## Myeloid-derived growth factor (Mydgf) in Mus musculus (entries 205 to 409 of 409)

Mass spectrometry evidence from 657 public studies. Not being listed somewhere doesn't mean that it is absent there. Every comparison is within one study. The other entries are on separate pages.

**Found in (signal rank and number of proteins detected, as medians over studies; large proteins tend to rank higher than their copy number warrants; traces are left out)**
- T cells  no. 2200 of 6100 (3 studies, 830 to 2700)
- right ventricle  no. 2000 of 4900 (2 studies, 1700 to 2200)
- circle of Willis  no. 1800 of 4000 (1 study)
- MPC3 cells  no. 1400 of 2500 (1 study)
- embryonic cerebral cortex  no. 2200 of 6200 (2 studies, 2000 to 2400)
- quadriceps muscle  no. 1800 of 4000 (3 studies, 920 to 2000)
- C2C12 myoblasts  no. 1200 of 1700 (1 study)
- AML12 cells  no. 1800 of 4100 (3 studies, 1800 to 2300)
- pelvis  no. 2300 of 6100 (1 study)
- reticulocytes  no. 1300 of 1900 (1 study)
- colon (Mus musculus with Citrobacter rodentium)  no. 2000 of 4700 (1 study)
- bEnd.3 cells  no. 2100 of 5300 (2 studies, 2000 to 2300)
- gastrocnemius muscle  no. 1900 of 4100 (3 studies, 1600 to 2400)
- forearm bone  no. 2400 of 6400 (1 study)
- primary hepatocytes  no. 2100 of 4900 (2 studies, 1300 to 2900)
- cortico-hippocampal neurons  no. 1800 of 3800 (1 study)
- sciatic nerve  no. 2400 of 6700 (4 studies, 1200 to 3000)
- heart  no. 2000 of 4700 (20 studies, middle half 1900 to 2700)
- embryonic stem cells  no. 2100 of 5000 (23 studies, middle half 1700 to 2600)
- blastocyst  no. 2200 of 5200 (2 studies, 990 to 3300)
- cortical thymic epithelial cells  no. 1600 of 2900 (1 study)
- Hoxb8-derived neutrophils  no. 1900 of 3900 (1 study)
- back skin  no. 1800 of 3600 (1 study)
- lung tumor  no. 2200 of 5000 (2 studies, 1800 to 2500)
- gastric epithelial cells  no. 2000 of 4400 (1 study)
- CLU177 cells  no. 2000 of 4100 (1 study)
- spinal cord  no. 1800 of 3500 (3 studies, 1200 to 4200)
- CD4+ T cells  no. 2600 of 7100 (7 studies, 900 to 4200)
- inhibitory forebrain neurons  no. 1900 of 3800 (1 study)
- tibialis anterior muscle  no. 1700 of 3000 (1 study)
- motor cortex  no. 1400 of 2100 (1 study)
- glomeruli  no. 3100 of 9700 (1 study)
- oocytes  no. 1900 of 3700 (3 studies, 960 to 3500)
- γδT17 cells  no. 2400 of 6100 (1 study)
- cultured hippocampal neurons  no. 2100 of 4400 (1 study)
- spermatogonia  no. 2100 of 4600 (1 study)
- mixed forebrain culture  no. 1800 of 3300 (1 study)
- fetal liver HSPCs  no. 2000 of 3800 (1 study)
- midbrain  no. 2300 of 5100 (1 study)
- retinal progenitor cells  no. 2200 of 4700 (1 study)
- calvaria  no. 2200 of 4600 (1 study)
- pancreatic ductal adenocarcinoma xenograft (Homo sapiens with Mus musculus)  no. 1700 of 2800 (1 study)
- muscle  no. 1900 of 3500 (1 study)
- glomerular endothelial cells  no. 2100 of 4000 (1 study)
- head  no. 2500 of 5800 (1 study)
- spleen B cells  no. 2500 of 5900 (2 studies, 2500 to 2600)
- alveolar type 2 cells  no. 2000 of 3700 (1 study)
- Th2 cells  no. 2800 of 7200 (2 studies, 1500 to 4200)
- embryo  no. 2500 of 5400 (2 studies, 2400 to 2500)
- MII oocytes  no. 2400 of 5200 (2 studies, 2100 to 2700)
- mesangial cells  no. 2000 of 3500 (1 study)
- late 2-cell embryo  no. 2500 of 5200 (2 studies, 2200 to 2700)
- striatum  no. 2700 of 6100 (6 studies, 1400 to 3800)
- forepaw  no. 2000 of 3500 (1 study)
- bone marrow inflammatory monocytes  no. 2800 of 6700 (1 study)
- thalamus  no. 3300 of 8800 (1 study)
- neural retina  no. 2800 of 6200 (2 studies, 1700 to 3900)
- bone marrow pro/pre-B cells  no. 2300 of 4200 (1 study)
- late 1-cell embryo  no. 2600 of 5200 (2 studies, 2400 to 2700)
- liver endothelial cells  no. 2300 of 4100 (1 study)
- neocortex  no. 2600 of 5100 (1 study)
- spleen T cells  no. 2100 of 3300 (1 study)
- muscle stem cells  no. 2800 of 5900 (2 studies, 1800 to 3700)
- lung neutrophils  no. 2300 of 4200 (1 study)
- gastruloids  no. 2600 of 5000 (1 study)
- brain  no. 2700 of 5500 (36 studies, middle half 1800 to 3200)
- corpus callosum  no. 2600 of 5100 (2 studies, 2400 to 2800)
- kidney tubules  no. 2900 of 6100 (2 studies, 2500 to 3200)
- prefrontal cortex  no. 2900 of 6200 (3 studies, 1600 to 3400)
- peritoneal mast cells  no. 2600 of 4700 (1 study)
- naive CD8+ T cells  no. 2500 of 4300 (1 study)
- KP-1 cells  no. 2300 of 3600 (1 study)
- marginal zone B cells  no. 2700 of 4900 (1 study)
- splenic marginal zone B cells  no. 2700 of 4900 (1 study)
- naive CD4+ T cells  no. 2100 of 3100 (1 study)
- Ba/F3 cells  no. 2800 of 5300 (2 studies, 2300 to 3300)
- peritoneal exudate cells  no. 2700 of 4700 (1 study)
- preMegE bone marrow progenitors  no. 2500 of 4200 (1 study)
- soleus muscle  no. 2700 of 4800 (5 studies, 1400 to 2800)
- activated B cells  no. 3500 of 7800 (2 studies, 2800 to 4100)
- diaphragm  no. 3100 of 6100 (1 study)
- induced regulatory T cells  no. 2500 of 3800 (1 study)
- heart left ventricle  no. 2800 of 4700 (2 studies, 2100 to 3400)
- hippocampal CA pyramidal cell layer  no. 2500 of 3800 (1 study)
- B16-F10 cells  no. 3800 of 7400 (1 study)
- embryo head  no. 3800 of 7400 (1 study)
- mast cells  no. 3800 of 6600 (1 study)
- E0771 cells  no. 4100 of 6000 (1 study)
- mammary xenograft tumor (Homo sapiens with Mus musculus)  no. 5000 of 8100 (1 study)
- spermatocytes  no. 4700 of 7000 (1 study)
- hippocampal graft (Homo sapiens with Mus musculus)  no. 5100 of 7600 (1 study)

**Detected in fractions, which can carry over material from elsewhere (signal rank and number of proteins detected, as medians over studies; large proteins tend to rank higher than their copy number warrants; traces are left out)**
- dental epithelium, nucleus  no. 86 of 2000 (1 study)
- cancer-associated fibroblasts, culture medium  no. 210 of 3400 (1 study)
- brain microvessels, microvascular fragments  no. 380 of 9100 (1 study)
- mesothelial cells, membranes  no. 380 of 6000 (1 study)
- primary hepatocytes, culture medium  no. 280 of 2900 (1 study)
- dental epithelium, cytoplasm  no. 150 of 790 (1 study)
- RAW264.7 cells, extracellular vesicles  no. 180 of 930 (1 study)
- small intestinal epithelial cells, membranes  no. 480 of 6400 (1 study)
- bone marrow, membranes  no. 570 of 8500 (1 study)
- gonadal white adipocytes, culture medium  no. 580 of 6900 (1 study)
- hepatic stellate cells, cytosol  no. 410 of 3100 (1 study)
- fibroblasts, culture medium  no. 350 of 1900 (2 studies, 320 to 380)
- hepatic stellate cells, membranes  no. 560 of 3900 (1 study)
- cortical cultures, culture medium  no. 480 of 2500 (1 study)
- cortical cultures, culture medium (Mus musculus with Human alphaherpesvirus 1)  no. 500 of 2600 (1 study)
- cortical neuron soma, soma  no. 790 of 5800 (1 study)
- liver, mitochondria  no. 550 of 2500 (2 studies, 540 to 560)
- lung, extracellular vesicles  no. 610 of 2600 (1 study)
- C2C12 cells, cytoplasm  no. 1100 of 6900 (1 study)
- 9091 pancreatic cancer cells, culture medium  no. 660 of 2700 (1 study)
- brain, extracellular vesicles  no. 810 of 3700 (1 study)
- small intestinal epithelial cells, cytosol  no. 980 of 4900 (1 study)
- embryonic fibroblasts, membranes  no. 1000 of 3700 (1 study)
- liver, membranes  no. 1000 of 3500 (1 study)
- GT1-7 cells, mitochondria  no. 1000 of 3400 (1 study)
- inferior colliculus, synaptosome-enriched P2 fraction  no. 1400 of 4700 (1 study)
- hippocampus, synaptosomes  no. 1700 of 6400 (2 studies, 1400 to 1900)
- liver, cytoplasm  no. 1700 of 6600 (1 study)
- cerebral cortex, synaptosomes  no. 1700 of 6400 (2 studies, 1400 to 2000)
- hippocampus, cytosol  no. 2000 of 7800 (1 study)
- cerebral cortex, cytosol  no. 2100 of 8200 (1 study)
- striatum, synaptosomes  no. 2000 of 7800 (1 study)

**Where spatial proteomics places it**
- endoplasmic reticulum  cortical neurons, primary neurons
- endoplasmic reticulum and golgi apparatus  E14TG2a cells

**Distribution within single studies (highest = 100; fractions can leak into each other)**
- left ventricle 100, right ventricle 92, right atrium 48, left atrium 43
- liver 100, kidney 56, brain 52
- kidney 100, lung 74, spleen 49, thymus 25
- cerebellum 100, hippocampus 72, cerebral cortex 48
- liver 100, kidney 60, brain 45
- liver 100, subcutaneous white adipose tissue 74, large intestine 73, gonadal adipose tissue 72, down to spleen 23
- fractions of 4T1 cells: motile vesicles 100, blebbisomes 12, 2800 g pellet 7, large extracellular vesicles 4, down to small extracellular vesicles 1

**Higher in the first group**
- anti-CD40 + IL-4 (40 h) vs naive [B cells purified from lymph nodes of adult C57BL/6 mice]: 1.6-fold (n=3)
- anti-IgM (40 h) vs naive [B cells purified from lymph nodes of adult C57BL/6 mice]: 1.8-fold (n=3)
- anti-IgM + anti-CD40 (40 h) vs naive [B cells purified from lymph nodes of adult C57BL/6 mice]: 1.7-fold (n=3)
- anti-IgM + anti-CD40 + IL-4 (40 h) vs naive [B cells purified from lymph nodes of adult C57BL/6 mice]: 2-fold (n=3)
- anti-IgM + IL-4 (40 h) vs naive [B cells purified from lymph nodes of adult C57BL/6 mice]: 1.8-fold (n=3)
- AICAR (0.5 mM, 6 h) vs untreated [conditioned serum-free medium of differentiated C2C12 myotubes]: 1.6-fold (n=5)
- insulin (10 nM, 6 h) vs untreated [conditioned serum-free medium of differentiated C2C12 myotubes]: 1.9-fold (n=5)
- CD3/CD28 activation for 48 h vs non-stimulated, empty vector [primary CD4+ T cells from mice transduced with an empty vector]: 1.5-fold (n=4)
- CD3/CD28 stimulation for 48 h vs not stimulated, Foxk1 knockout [CD8+ T cells from wild-type mice]: 2-fold (n=4)
- ZNG1 mutant vs wild type, both with Beng50 [cultured mouse cells with mutant ZNG1 vs cultured mouse cells with wild-type ZNG1]: 1.6-fold (n=4)
- Dmxl1 and Dmxl2 double knockout vs control sgRNA [conditioned Opti-MEM medium (secretome) of doxycycline-induced Cas9 mouse embryonic fibroblasts]: 12-fold (n=5)
- heterozygous Chchd10 mutant knock-in vs wild type [heart tissue of mice]: 1.5-fold (n=4)
- wild-type Citrobacter rodentium infection vs uninfected [intestinal epithelial cells isolated from the colon of mice]: 1.4-fold (n=2)
- DEN-induced tumor vs saline-treated liver [mitochondria isolated from liver of adult C3H/HeJ mice]: 1.7-fold (n=8)
- DEN-induced tumor vs nontumor tissue of DEN-treated mice [mitochondria isolated from liver of adult C3H/HeJ mice]: 2.7-fold (n=9)
- Apc/Smad4 intestinal cancer cachexia vs wild-type littermates, males [liver of C57BL/6N-background mice]: 1.4-fold (n=2)
- hepatocyte-specific Atg7 knockout vs control [cytoplasmic fraction of livers from 3-month-old C57BL/6 mice]: 2.4-fold
- hepatocyte Atg7 knockout with p62 S351A vs control [cytoplasmic fraction of livers from 3-month-old C57BL/6 mice]: 2.1-fold
- hepatocyte Atg7 knockout with p62 T352A vs control [cytoplasmic fraction of livers from 3-month-old C57BL/6 mice]: 1.9-fold
- IL-4 and IL-33 vs untreated [cultured primary mouse mast cells]: 1.7-fold (n=4)
- IgE, IL-4 and IL-33 vs untreated [cultured primary mouse mast cells]: 2.4-fold (n=4)
- 24 h activation with anti-CD3/CD28 vs resting, young mice [naive CD4+ T cells purified from spleens of mice]: 2.3-fold (n=3)
- valinomycin with oleic acid vs valinomycin alone [mouse NIH-3T3 fibroblasts]: 1.9-fold (n=3)
- beta-cell Atg7 knockout vs littermate control [islets of Langerhans from young adult mice]: 1.8-fold (n=3)
- Pkp2 conditional knockout vs control [right ventricle of mice]: 1.6-fold (n=5)
- round spermatids vs late diplotene spermatocytes [sorted male germ cells from mouse testis]: 3.3-fold (n=3)
- zygotene vs leptotene spermatocytes [sorted male germ cells from mouse testis]: 1.6-fold (n=3)
- early pachytene vs zygotene spermatocytes [sorted male germ cells from mouse testis]: 1.8-fold (n=3)
- smooth muscle-specific LRP1 knockout vs wild type [superior mesenteric artery of 14-week-old mice]: 2-fold (n=4)
- female vs male, in aged mice [tear fluid of C57BL/6 mice]: 2.1-fold (n=9)
- proximal tubule megalin deletion vs Cre-negative control, before cardiac arrest and CPR [24 h urine collections from adult LRP2(fl/fl);apoE-Cre mice]: 5.3-fold (n=2)

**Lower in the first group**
- trametinib plus nintedanib (3 days) vs untreated [secreted proteins in concentrated culture supernatant of mouse 9091 pancreatic cancer cells]: 4.5-fold (n=3)
- trametinib plus nintedanib (7 days) vs untreated [secreted proteins in concentrated culture supernatant of mouse 9091 pancreatic cancer cells]: 2.5-fold (n=3)
- Eif4a1 knockout vs wild type [splenic B cells from Cd23-cre mice activated for 24 h on CD40L-expressing feeder cells with IL-4]: 2.2-fold (n=3)
- Myc knockout vs control [splenic follicular B cells from mice, sorted and activated in culture with anti-IgM and IL-4 for 24 h]: 8-fold (n=3)
- obese vs lean mice, SEC-isolated AdEVs [adipocyte-derived extracellular vesicles from epididymal white adipose tissue of male C57BL/6J mice, isolated by size-exclusion chromatography]: 2.4-fold (n=4)
- MYCi361 vs untreated, both activated [primary B cells from mouse lymph nodes]: 3.6-fold (n=3)
- activated vs naive [primary B cells from mouse lymph nodes]: 1.6-fold (n=3)
- 48 h of epiblast-like cell induction vs untreated [mouse embryonic stem cells (E14TG2a) differentiated towards epiblast-like cells]: 2.1-fold (n=4)
- 72 h of epiblast-like cell induction vs untreated [mouse embryonic stem cells (E14TG2a) differentiated towards epiblast-like cells]: 2-fold (n=4)
- serum/LIF steady state vs 2iL ground state [mouse E14Tg2a embryonic stem cells]: 1.6-fold (n=3)
- epiblast-like stem cells (72 h) vs 2iL ground state [mouse E14Tg2a embryonic stem cells]: 1.8-fold (n=3)
- 2iL to serum/LIF for 3 days vs 2iL [mouse E14Tg2a embryonic stem cells]: 1.6-fold (n=3)
- 2iL to serum/LIF for 7 days vs 2iL [mouse E14Tg2a embryonic stem cells]: 1.8-fold (n=3)
- XO vs XX wild type [female 1.8 XX mouse embryonic stem cells]: 1.6-fold (n=6)
- unilateral ureteral obstruction vs sham operation [kidney of adult mice]: 1.5-fold (n=5)
- 30% caloric restriction vs ad libitum feeding, both with vehicle [kidney of adult male C57Bl6 mice]: 1.8-fold (n=5)
- postnatal day 30 vs postnatal day 1, wild type [whole lenses of postnatal day 30 C57BL/6J mice vs whole lenses of postnatal day 1 C57BL/6J mice]: 1.9-fold (n=3)
- 4F mini-oocytes (day 21) vs in vivo fully grown oocytes [oocyte-like cells (mini-oocytes) induced in culture from mouse embryonic stem cells vs fully grown oocytes collected from ovaries of mice]: 2.9-fold (n=3)
- 8F mini-oocytes (day 21) vs in vivo fully grown oocytes [oocyte-like cells (mini-oocytes) induced in culture from mouse embryonic stem cells vs fully grown oocytes collected from ovaries of mice]: 2.3-fold (n=3)
- BB94 vs DMSO [conditioned medium of cultured pancreatic cancer cells derived from KPCP mouse tumors]: 1.7-fold (n=3)

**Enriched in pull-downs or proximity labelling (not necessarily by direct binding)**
- BIN1 isoform 1-TurboID vs cytosolic TurboID proximity labeling [streptavidin pull-downs of TurboID-biotinylated proteins from hippocampus-cortex of adult C57BL/6J mice expressing TurboID in neurons after 5 days of biotin in drinking water]: 2.1-fold (n=9)

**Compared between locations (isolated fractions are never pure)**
- MoVes vs small EVs [extracellular vesicles from mouse 4T1 breast cancer cells]: 140-fold higher (n=3)
- MoVes vs large EVs [extracellular vesicles from mouse 4T1 breast cancer cells]: 25-fold higher (n=3)
- isolated brain endothelial cells vs full brain tissue [Mus musculus]: 2.2-fold higher (n=4)
- secretory progenitors and deep crypt secretory cells vs stem cells [Mus musculus]: 2.1-fold higher (n=3)
- tuft cells vs secretory progenitors and deep crypt secretory cells [Mus musculus]: 2.1-fold lower (n=3)
- cTECs vs mTECs [Mus musculus]: 1.5-fold lower (n=3)
- kidney vs brain [Mus musculus]: 1.3-fold higher (n=2)
- left atrium vs left ventricle [heart tissue of mice]: 2-fold lower (n=3)
- liver vs brain [Mus musculus]: 1.9-fold higher (n=2)
- liver vs brain [Mus musculus]: 2.2-fold higher (n=2)
- lung vs kidney [Mus musculus]: 1.6-fold lower (n=3)
- nucleus vs whole cell input [mouse neural stem cells]: 2-fold lower (n=4)
- sorted mast cells vs total peritoneal exudate cells [Mus musculus]: 2.4-fold higher (n=6)
- pDC vs cDC2 [Mus musculus]: 1.6-fold higher (n=4)
- preCFU-E vs preMegE, both wild type [Mus musculus]: 1.9-fold higher (n=3)
- right atrium vs right ventricle [heart tissue of mice]: 1.7-fold lower (n=3)
- epithelial cell-enriched fraction vs whole jejunum tissue [Mus musculus]: 1.6-fold higher (n=9)
- tendon vs central muscle [soleus muscle of mice, dissected into parts]: 1.8-fold higher (n=4)
- thymus vs spleen [Mus musculus]: 2.1-fold lower (n=3)

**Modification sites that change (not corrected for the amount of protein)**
- T30 O-GalNAc glycosylation (Q9CPT4): Galnt3 knockout vs wild type [submandibular gland of six-month-old female mice]: 8.5-fold lower (n=2)
- T30 O-GalNAc glycosylation (Q9CPT4): Galnt3 knockout vs wild type [submandibular gland of six-month-old male mice]: 4-fold lower (n=2)